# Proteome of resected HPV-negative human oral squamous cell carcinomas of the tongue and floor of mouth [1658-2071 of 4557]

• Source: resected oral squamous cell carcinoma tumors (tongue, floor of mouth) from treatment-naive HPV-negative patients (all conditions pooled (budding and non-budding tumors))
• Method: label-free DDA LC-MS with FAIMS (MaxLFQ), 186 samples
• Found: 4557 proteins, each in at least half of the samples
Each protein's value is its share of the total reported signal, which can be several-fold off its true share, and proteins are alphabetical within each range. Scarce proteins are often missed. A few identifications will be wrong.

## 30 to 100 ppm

• ABCC1
• ABCF2
• ABCF3
• ABHD14B
• ABI1
• ABRAXAS2
• ACAA1
• ACAT2
• ACOT9
• ACP2
• ADD3
• ADSL
• AGPS
• AGR2
• AHCYL1
• AIMP2
• AK4
• ALDH16A1
• ALDH1B1
• ALDH1L2
• ALG2
• ANXA8
• AP2A2
• AP3B1
• AP3D1
• APOBR
• APOL2
• ARF5
• ARFGAP2
• ARHGAP17
• ARHGAP45
• ARL8A
• ASAH1
• ATG3
• ATL3
• ATP13A1
• ATP2B4
• ATP6V0A1
• ATP6V1D
• AZGP1
• BAG2
• BAG3
• BAX
• BOLA2
• C2
• C5
• C8A
• CAD
• CARM1
• CASK
• CASP7
• CBFB
• CCDC47
• CCDC6
• CD2AP
• CDC20
• CDH3
• CDS2
• CFD
• CFDP1
• CHMP2A
• CHP1
• CILP
• CISD1
• CKMT2
• CLINT1
• CLIP1
• CLPX
• CMAS
• COL15A1
• COPE
• CPOX
• CPT2
• CRNN
• CROCC
• CRYBG1
• CTNNA2
• CTNNBL1
• CYB5A
• CYBB
• CYTH1
• DAD1
• DARS2
• DCPS
• DDX42
• DGKA
• DGKH
• DIABLO
• DIMT1
• DLAT
• DNAJB6
• DNAJC9
• DSG2
• ECI1
• ECM1
• EGFR
• EIF2B4
• EIF2B5
• EIF3L
• EMC1
• ENAH
• ENDOD1
• EPB41
• EPB41L1
• EPS8L2
• ERGIC1
• ESYT2
• ETFDH
• EXOC3
• EXOC4
• FABP3
• FAM83B
• FAM98B
• FAP
• FERMT1
• FHL2
• FIP1L1
• FKBP5
• FLOT1
• FTSJ3
• FUCA1
• GAA
• GADD45GIP1
• GAPVD1
• GATD3B
• GCA
• GCLM
• GGCT
• GJA1
• GLUL
• GMDS
• GMFB
• GNAQ
• GNL1
• GNPDA1
• GOLGA2
• GOLGA3
• GOLM2
• GPS1
• GPX4
• GRAMD4
• GRN
• GSDMD
• GUK1
• GUSB
• GYS1
• H2AC21
• HACD3
• HAT1
• HDGFL3
• HEXA
• HIBCH
• HK2
• HLA-DPA1
• HLA-DPB1
• HLA-DQB1
• HSDL2
• HTATSF1
• HUWE1
• ICAM1
• IFI35
• IGF2BP3
• IGF2R
• IGHV3-7
• IGKV1D-13
• IGKV4-1
• IL16
• IL18
• IL4I1
• ILKAP
• IMPA1
• ITGA3
• ITGA5
• ITGB5
• KDM3B
• KLK10
• KPNA4
• KRT82
• LAMA4
• LAMA5
• LANCL1
• LETM1
• LIMS1
• LNPK
• LONP1
• LPP
• LRBA
• LRG1
• LRRC15
• LSM3
• LSM4
• LSS
• LYN
• LYPD3
• MAGOHB
• MAGT1
• MAL2
• MAN2B1
• MAP7D1
• MARCKSL1
• MBP
• MCAM
• MCM2
• MCM4
• MCM6
• MCTS1
• MCU
• MECP2
• MGST2
• MINK1
• MMP1
• MMP14
• MMP2
• MOB1B
• MPST
• MRE11
• MRPL4
• MRPL45
• MRPS23
• MXRA5
• MYADM
• MYDGF
• MYO18A
• MYO1E
• MYO1G
• MYOT
• NAA10
• NAA50
• NASP
• NAXE
• NCCRP1
• NCF2
• NCLN
• NCOR1
• NCSTN
• NDUFA10
• NDUFA12
• NDUFA4L2
• NDUFA6
• NDUFB6
• NDUFS2
• NDUFS5
• NDUFS7
• NDUFS8
• NEDD8
• NEK9
• NIT2
• NOLC1
• NOMO2
• NT5C
• NUP155
• NUP93
• NUTF2
• OAS2
• OAT
• P3H1
• PACSIN2
• PACSIN3
• PADI2
• PDCD10
• PDLIM2
• PFDN6
• PGAM5
• PGLYRP2
• PGM3
• PHPT1
• PI3
• PIP4K2A
• PLOD2
• PLOD3
• PMM2
• PMVK
• PNPO
• POLE3
• POLR2B
• PPIC
• PPP1R14B
• PPP2R2A
• PPP2R5D
• PPP2R5E
• PRG3
• PRKACA
• PRMT1
• PRPF3
• PRPF4
• PRPF40A
• PRPF6
• PRPSAP2
• PSIP1
• PSMD12
• PSMD13
• PSMD7
• PSMF1
• PTPN1
• PTPN12
• PTRH2
• PXDN
• QKI
• RAB13
• RAB18
• RAB4B
• RAB5B
• RAB8B
• RAE1
• RALB
• RAP2B
• RBM4
• RBM8A
• RBMS1
• RDX
• REEP5
• RIGI
• RMDN3
• ROCK1
• RPL36A
• RPN2
• S100A11
• SAE1
• SAMD9
• SAMM50
• SAP18
• SAR1A
• SART3
• SBDS
• SCAMP3
• SCCPDH
• SCFD1
• SEC13
• SEC23IP
• SEC63
• SELENOH
• SEPTIN8
• SERPINB13
• SERPINB4
• SERPIND1
• SF3A2
• SFXN1
• SH3GLB1
• SLC1A5
• SLC25A11
• SLC25A22
• SLC7A5
• SLTM
• SMAD3
• SMAP2
• SMARCA2
• SMARCC2
• SMC3
• SMS
• SNRNP40
• SNTB1
• SNTB2
• SNW1
• SNX12
• SNX18
• SON
• SORBS3
• SPATS2L
• SPCS3
• SPRR2A
• SRP19
• SRP54
• SRP68
• SRP72
• SRPRA
• SRRM1
• STARD10
• STK4
• STRN
• STX12
• STX4
• STX7
• SUCLG1
• SULT1A1
• SYK
• SYNM
• SYNPO2
• SZRD1
• TBL2
• TIGAR
• TIMM44
• TJP2
• TKFC
• TMEM123
• TMEM33
• TNFAIP2
• TNNI2
• TNPO1
• TOMM20
• TPD52
• TRA2A
• TRAPPC3
• TSR1
• TUBG1
• TXLNA
• TXNRD1
• U2SURP
• UBE2K
• UFC1
• UGT1A7
• UPP1
• UQCRH
• UROD
• USP39
• VAMP8
• VPS33B
• VPS4A
• VSNL1
• XIRP1
• XPNPEP1
• ZC3H15
• ZNF207
• ZNF706
• ZRANB2